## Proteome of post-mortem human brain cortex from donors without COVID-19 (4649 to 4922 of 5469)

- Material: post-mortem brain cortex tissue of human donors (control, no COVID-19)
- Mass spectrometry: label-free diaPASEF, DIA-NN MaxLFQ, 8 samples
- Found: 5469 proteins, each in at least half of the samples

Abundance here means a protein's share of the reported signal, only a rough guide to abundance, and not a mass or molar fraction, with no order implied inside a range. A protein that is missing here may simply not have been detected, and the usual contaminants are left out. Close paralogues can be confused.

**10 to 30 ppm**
- A0A0G2JRQ6 – Ig-like domain-containing protein
- AACS – Acetoacetyl-CoA synthetase
- AARS2 – Alanine--tRNA ligase, mitochondrial
- ABCC4 – ATP-binding cassette sub-family C member 4
- ABI3 – ABI gene family member 3
- ACSF2 – Medium-chain acyl-CoA ligase ACSF2, mitochondrial
- ACSL4 – Long-chain-fatty-acid--CoA ligase 4
- ADAM15 – Disintegrin and metalloproteinase domain-containing protein 15
- ADGRB1 – Adhesion G protein-coupled receptor B1
- ADH1B/ADH1C – All-trans-retinol dehydrogenase [NAD(+)] ADH1B
- AFG1L – AFG1-like ATPase
- ALG9 – Alpha-1,2-mannosyltransferase ALG9
- ALOX5 – Polyunsaturated fatty acid 5-lipoxygenase
- ANKRD34A – Ankyrin repeat domain-containing protein 34A
- ANKRD63 – Ankyrin repeat domain-containing protein 63
- APOA2 – Apolipoprotein A-II
- APOA4 – Apolipoprotein A-IV
- ARC – Activity-regulated cytoskeleton-associated protein
- ARHGEF25 – Rho guanine nucleotide exchange factor 25
- ARIH1 – E3 ubiquitin-protein ligase ARIH1
- ARMH3 – Armadillo-like helical domain-containing protein 3
- ARPIN – Arpin
- ATXN2 – Ataxin-2
- AUP1 – Lipid droplet-regulating VLDL assembly factor AUP1
- BAD – Bcl2-associated agonist of cell death
- BAZ1B – Tyrosine-protein kinase BAZ1B
- BLTP1 – Bridge-like lipid transfer protein family member 1
- BLTP3B – Bridge-like lipid transfer protein family member 3B
- BRINP2 – BMP/retinoic acid-inducible neural-specific protein 2
- C17orf100 – Uncharacterized protein C17orf100
- C17orf75 – Protein Njmu-R1
- C1orf43 – Protein C1orf43
- C8B – Complement component C8 beta chain
- CA5B – Carbonic anhydrase 5B, mitochondrial
- CACNB2 – Voltage-dependent L-type calcium channel subunit beta-2
- CD5L – CD5 antigen-like
- CD99 – CD99 antigen
- CDK16 – Cyclin-dependent kinase 16
- CHST1 – Carbohydrate sulfotransferase 1
- CLIC2 – Chloride intracellular channel protein 2
- CNBP – CCHC-type zinc finger nucleic acid binding protein
- COG8 – Conserved oligomeric Golgi complex subunit 8
- COMMD7 – COMM domain-containing protein 7
- COMMD8 – COMM domain-containing protein 8
- COX6A1 – Cytochrome c oxidase subunit 6A1, mitochondrial
- CPSF1 – Cleavage and polyadenylation specificity factor subunit 1
- CRNKL1 – Crooked neck-like protein 1
- CSMD1 – CUB and sushi domain-containing protein 1
- CSTF1 – Cleavage stimulation factor subunit 1
- CTIF – CBP80/20-dependent translation initiation factor
- CYP27A1 – Sterol 26-hydroxylase, mitochondrial
- DCAF8 – DDB1- and CUL4-associated factor 8
- DDX18 – ATP-dependent RNA helicase DDX18
- DDX21 – Nucleolar RNA helicase 2
- DECR2 – Peroxisomal 2,4-dienoyl-CoA reductase [(3E)-enoyl-CoA-producing]
- DENND5B – DENN domain-containing protein 5B
- DHCR24 – Delta(24)-sterol reductase
- DHX36 – ATP-dependent DNA/RNA helicase DHX36
- DIP2A – Disco-interacting protein 2 homolog A
- DISP2 – Protein dispatched homolog 2
- DOCK7 – Dedicator of cytokinesis protein 7
- DOLPP1 – Dolichyldiphosphatase 1
- DPP8 – Dipeptidyl peptidase 8
- DPP9 – Dipeptidyl peptidase 9
- DPY19L3 – Protein C-mannosyl-transferase DPY19L3
- DTX3 – Probable E3 ubiquitin-protein ligase DTX3
- EFEMP1 – EGF-containing fibulin-like extracellular matrix protein 1
- EIF2B2 – Translation initiation factor eIF2B subunit beta
- ELMOD1 – ELMO domain-containing protein 1
- ENPP5 – Ectonucleotide pyrophosphatase/phosphodiesterase family member 5
- EPB41 – Protein 4.1
- EXOC6 – Exocyst complex component 6
- FAM120C – Constitutive coactivator of PPAR-gamma-like protein 2
- FARS2 – Phenylalanine--tRNA ligase, mitochondrial
- FBP1 – Fructose-1,6-bisphosphatase 1
- FBXO21 – F-box only protein 21
- FBXO44 – F-box only protein 44
- FBXO7 – F-box only protein 7
- FKBP5 – Peptidyl-prolyl cis-trans isomerase FKBP5
- FLT1 – Vascular endothelial growth factor receptor 1
- FRK – Tyrosine-protein kinase FRK
- FXN – Frataxin, mitochondrial
- GABRA3 – Gamma-aminobutyric acid receptor subunit alpha-3
- GABRD – Gamma-aminobutyric acid receptor subunit delta
- GALM – Galactose mutarotase
- GALNT2 – Polypeptide N-acetylgalactosaminyltransferase 2
- GAS2L1 – GAS2-like protein 1
- GID8 – Glucose-induced degradation protein 8 homolog
- GIMAP1 – GTPase IMAP family member 1
- GJC2 – Gap junction gamma-2 protein
- GNPAT – Dihydroxyacetone phosphate acyltransferase
- GNS – N-acetylglucosamine-6-sulfatase
- GPNMB – Transmembrane glycoprotein NMB
- GRIP1 – Glutamate receptor-interacting protein 1
- GRK3 – G protein-coupled receptor kinase 3
- GSTM4 – Glutathione S-transferase Mu 4
- GUSB – Beta-glucuronidase
- HAAO – 3-hydroxyanthranilate 3,4-dioxygenase
- HEATR5B – HEAT repeat-containing protein 5B
- HECW1 – E3 ubiquitin-protein ligase HECW1
- HEMK2 – Methyltransferase HEMK2
- HID1 – Protein HID1
- HSPA14 – Heat shock 70 kDa protein 14
- IFI16 – Gamma-interferon-inducible protein 16
- IFT25 – Intraflagellar transport protein 25 homolog
- IGHV1-3 – Immunoglobulin heavy variable 1-3
- IGKV1-5 – Immunoglobulin kappa variable 1-5
- IGKV1D-33/IGKV1-33 – Immunoglobulin kappa variable 1D-33
- IGLV7-46/IGLV7-43 – Immunoglobulin lambda variable 7-46
- IK – Protein Red
- INPP5F – Phosphatidylinositide phosphatase SAC2
- INTS10 – Integrator complex subunit 10
- IRAK4 – Interleukin-1 receptor-associated kinase 4
- IRF2BP2 – Interferon regulatory factor 2-binding protein 2
- ISCA1 – Iron-sulfur cluster assembly 1 homolog, mitochondrial
- ITIH1 – Inter-alpha-trypsin inhibitor heavy chain H1
- ITM2A – Integral membrane protein 2A
- ITPKB – Inositol-trisphosphate 3-kinase B
- ITPR3 – Inositol 1,4,5-trisphosphate-gated calcium channel ITPR3
- JAGN1 – Protein jagunal homolog 1
- JCHAIN – Immunoglobulin J chain
- KCNC3 – Voltage-gated potassium channel KCNC3
- KCTD4 – BTB/POZ domain-containing protein KCTD4
- KCTD7 – BTB/POZ domain-containing protein KCTD7
- KDM1A – Lysine-specific histone demethylase 1A
- KIF13B – Kinesin-like protein KIF13B
- KLHL42 – Kelch-like protein 42
- KNDC1 – Kinase non-catalytic C-lobe domain-containing protein 1
- LAMA1 – Laminin subunit alpha-1
- LAMB1 – Laminin subunit beta-1
- LARP6 – La-related protein 6
- LBP – Lipopolysaccharide-binding protein
- LGI2 – Leucine-rich repeat LGI family member 2
- LIMS1 – LIM and senescent cell antigen-like-containing domain protein 1
- LINGO2 – Leucine-rich repeat and immunoglobulin-like domain-containing nogo receptor-interacting protein 2
- LIPA – Lysosomal acid lipase/cholesteryl ester hydrolase
- LRFN5 – Leucine-rich repeat and fibronectin type-III domain-containing protein 5
- LRP4 – Low-density lipoprotein receptor-related protein 4
- LSM12 – Protein LSM12
- LSM14A – Protein LSM14 homolog A
- LUC7L3 – Luc7-like protein 3
- LYRM2 – LYR motif-containing protein 2
- LZTS3 – Leucine zipper putative tumor suppressor 3
- MAGI3 – Membrane-associated guanylate kinase, WW and PDZ domain-containing protein 3
- MAN2B1 – Lysosomal alpha-mannosidase
- MAN2B2 – Epididymis-specific alpha-mannosidase
- MANF – Mesencephalic astrocyte-derived neurotrophic factor
- MERTK – Tyrosine-protein kinase Mer
- MEST – Mesoderm-specific transcript homolog protein
- METAP2 – Methionine aminopeptidase 2
- METTL13 – eEF1A lysine and N-terminal methyltransferase
- MIGA1 – Mitoguardin 1
- MIOS – GATOR2 complex protein MIOS
- MKKS_HUMAN – Alternative protein MKKS
- MLST8 – Target of rapamycin complex subunit LST8
- MRPL21 – Large ribosomal subunit protein bL21m
- MTA1 – Metastasis-associated protein MTA1
- MTCL1 – Microtubule cross-linking factor 1
- MTR – Methionine synthase
- NACC1 – Nucleus accumbens-associated protein 1
- NAV1 – Neuron navigator 1
- NEK9 – Serine/threonine-protein kinase Nek9
- NFAT5 – Nuclear factor of activated T-cells 5
- NFIB/NFIC/NFIA/… – Nuclear factor 1 B-type
- NFIC – Nuclear factor 1 C-type
- NUDT11 – Diphosphoinositol polyphosphate phosphohydrolase 3-beta
- NUDT9 – ADP-ribose pyrophosphatase, mitochondrial
- NUP188 – Nucleoporin NUP188
- NUP214 – Nuclear pore complex protein Nup214
- NUP43 – Nucleoporin Nup43
- NUP54 – Nucleoporin p54
- OAS3 – 2'-5'-oligoadenylate synthase 3
- OLFM2 – Noelin-2
- OLFML3 – Olfactomedin-like protein 3
- OTULIN – Ubiquitin thioesterase otulin
- P4HA1 – Prolyl 4-hydroxylase subunit alpha-1
- PARP4 – Protein mono-ADP-ribosyltransferase PARP4
- PCDH17 – Protocadherin-17
- PCDHGC3 – Protocadherin gamma-C3
- PDGFRB – Platelet-derived growth factor receptor beta
- PES1 – Pescadillo homolog
- PGAP1 – GPI inositol-deacylase
- PHACTR2 – Phosphatase and actin regulator 2
- PHLDB1 – Pleckstrin homology-like domain family B member 1
- PI16 – Peptidase inhibitor 16
- PIGU – GPI-anchor transamidase component PIGU
- PIK3CB – Phosphatidylinositol 4,5-bisphosphate 3-kinase catalytic subunit beta isoform
- PLD1 – Phospholipase D1
- PLS1 – Plastin-1
- PODXL – Podocalyxin
- POGZ – Pogo transposable element with ZNF domain
- POLR2H – DNA-directed RNA polymerases I, II, and III subunit RPABC3
- PPIG – Peptidyl-prolyl cis-trans isomerase G
- PPIL4 – Peptidyl-prolyl cis-trans isomerase-like 4
- PROCR – Endothelial protein C receptor
- PRPF31 – U4/U6 small nuclear ribonucleoprotein Prp31
- PSME3 – Proteasome activator complex subunit 3
- PTER – N-acetyltaurine hydrolase
- PYCARD – Apoptosis-associated speck-like protein containing a CARD
- PYCR1 – Pyrroline-5-carboxylate reductase 1, mitochondrial
- RABGGTB – Geranylgeranyl transferase type-2 subunit beta
- RABL2A/RABL2B – Rab-like protein 2A
- RAPGEF1 – Rap guanine nucleotide exchange factor 1
- RBM15 – RNA-binding protein 15
- RBM42 – RNA-binding protein 42
- REEP1 – Receptor expression-enhancing protein 1
- RFC5 – Replication factor C subunit 5
- RGS7BP – Regulator of G-protein signaling 7-binding protein
- RINT1 – RAD50-interacting protein 1
- RPS6KB1 – Ribosomal protein S6 kinase beta-1
- RPS6KC1 – Ribosomal protein S6 kinase delta-1
- RWDD1 – RWD domain-containing protein 1
- SAA2 – Serum amyloid A-2 protein
- SAFB2 – Scaffold attachment factor B2
- SCGN – Secretagogin
- SEC13 – Protein SEC13 homolog
- SLC12A6 – Solute carrier family 12 member 6
- SLC25A51 – Mitochondrial nicotinamide adenine dinucleotide transporter SLC25A51
- SLC2A5 – Solute carrier family 2, facilitated glucose transporter member 5
- SLC39A12 – Zinc transporter ZIP12
- SLC39A7 – Zinc transporter SLC39A7
- SLITRK1 – SLIT and NTRK-like protein 1
- SMCR8 – Guanine nucleotide exchange protein SMCR8
- SMG5 – Nonsense-mediated mRNA decay factor SMG5
- SMPD4 – Sphingomyelin phosphodiesterase 4
- SPATA2 – Spermatogenesis-associated protein 2
- SPTA1 – Spectrin alpha chain, erythrocytic 1
- SQSTM1 – Sequestosome-1
- SRGAP1 – SLIT-ROBO Rho GTPase-activating protein 1
- SSU72 – RNA polymerase II subunit A C-terminal domain phosphatase SSU72
- STEAP2 – Metalloreductase STEAP2
- SULT1A1 – Sulfotransferase 1A1
- SYTL4 – Synaptotagmin-like protein 4
- TACC2 – Transforming acidic coiled-coil-containing protein 2
- TAF15 – TATA-binding protein-associated factor 2N
- TAX1BP1 – Tax1-binding protein 1
- TBL2 – Transducin beta-like protein 2
- TCAF1 – TRPM8 channel-associated factor 1
- TEX10 – Testis-expressed protein 10
- TIAM1 – Rho guanine nucleotide exchange factor TIAM1
- TIMM23 – Mitochondrial import inner membrane translocase subunit Tim23
- TIMMDC1 – Complex I assembly factor TIMMDC1, mitochondrial
- TLE1 – Transducin-like enhancer protein 1
- TMBIM1 – Protein lifeguard 3
- TMEM143 – Transmembrane protein 143
- TMEM63C – Osmosensitive cation channel TMEM63C
- TOP3B – DNA topoisomerase 3-beta-1
- TRADD – Tumor necrosis factor receptor type 1-associated DEATH domain protein
- TRAF3 – TNF receptor-associated factor 3
- TRAPPC13 – Trafficking protein particle complex subunit 13
- TRIM47 – E3 ubiquitin-protein ligase TRIM47
- TSPAN8 – Tetraspanin-8
- TSR2 – Pre-rRNA-processing protein TSR2 homolog
- TTC19 – Tetratricopeptide repeat protein 19, mitochondrial
- TTC39B – Tetratricopeptide repeat protein 39B
- TXNDC9 – Thioredoxin domain-containing protein 9
- UBASH3B – Ubiquitin-associated and SH3 domain-containing protein B
- UBQLN4 – Ubiquilin-4
- UBXN7 – UBX domain-containing protein 7
- UPF3B – Regulator of nonsense transcripts 3B
- USP46 – Ubiquitin carboxyl-terminal hydrolase 46
- UTRN – Utrophin
- VCAM1 – Vascular cell adhesion protein 1
- VPS9D1 – VPS9 domain-containing protein 1
- VXN – Vexin
- WDR11 – WD repeat-containing protein 11
- XPO4 – Exportin-4
- YY2/YY1 – Transcription factor YY2
- ZC3H15 – Zinc finger CCCH domain-containing protein 15

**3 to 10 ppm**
- DYSF – Dysferlin
- EPS8 – Epidermal growth factor receptor kinase substrate 8
- SLC25A32 – Solute carrier family 25 member 32
- TTC9 – Tetratricopeptide repeat protein 9A
- ZFAND1 – AN1-type zinc finger protein 1